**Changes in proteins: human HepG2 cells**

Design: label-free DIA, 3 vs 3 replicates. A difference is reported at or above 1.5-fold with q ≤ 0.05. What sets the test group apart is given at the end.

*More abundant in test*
UGT2B4; 3.1-fold, 3/3 agree
BHMT2; 2.9-fold, 3/3 agree
BHMT; 2.5-fold, 3/3 agree
ANXA3; 1.9-fold, 3/3 agree
ADH4; 1.9-fold, 3/3 agree
CAP2; 1.8-fold, 3/3 agree
ACSM2B; 1.7-fold, 3/3 agree
TAGLN; 1.6-fold, 3/3 agree
TAGLN2; 1.6-fold, 3/3 agree
ALDH6A1; 1.5-fold, 3/3 agree

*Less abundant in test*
TMSB4X; 3-fold, 3/3 agree
RCCD1; 2.8-fold, 3/3 agree
CDH2; 2.6-fold, 3/3 agree
TOX3; 2.4-fold, 3/3 agree
RPL22L1; 2.3-fold, 3/3 agree
STMN3; 2.2-fold, 3/3 agree
CORO1A; 2.1-fold, 3/3 agree
OPLAH; 1.9-fold, 3/3 agree
HEATR3; 1.7-fold, 3/3 agree
GFUS; 1.7-fold, 3/3 agree
AMT; 1.7-fold, 3/3 agree
CDC37; 1.7-fold, 3/3 agree
CPLX2; 1.6-fold, 3/3 agree
LGALS1; 1.6-fold, 3/3 agree
AGRN; 1.5-fold, 3/3 agree

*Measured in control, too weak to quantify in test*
KDM8; 3/3 replicates

What differed: JMJD5 (KDM8) knockout vs wild type. JMJD5, also named KDM8, is a 2-oxoglutarate-dependent dioxygenase of the Jumonji-C family that hydroxylates arginine residues; it needs oxygen, iron and 2-oxoglutarate and so senses the metabolic state of the cell. It was knocked out in HepG2 liver cancer cells, and whole-cell proteomes were compared with wild-type cells by label-free mass spectrometry.

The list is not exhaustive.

JMJD5 was detected only in wild-type cells. RCCD1, a protein known to partner with JMJD5, is among the most decreased, together with thymosin beta-4 and N-cadherin. The methionine-cycle enzymes betaine-homocysteine methyltransferase and BHMT2 are among the largest increases.